Title: Cytospin-A (specc1) in Danio rerio

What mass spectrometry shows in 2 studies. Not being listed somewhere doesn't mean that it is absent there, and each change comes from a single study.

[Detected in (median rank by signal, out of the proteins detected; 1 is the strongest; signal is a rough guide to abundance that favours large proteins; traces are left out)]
• ventricle [#2600 of 5000 (1 study)]
• atrium [#2900 of 5300 (1 study)]

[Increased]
• zebrafish PAC2 embryonic cell line cultured cells; day 28 (late stationary phase) vs day 4 (early exponential phase): 1.9× (n=3)
• zebrafish PAC2 embryonic cell line cultured cells; day 18 (early stationary phase) vs day 7 (mid-exponential phase): 1.6× (n=3)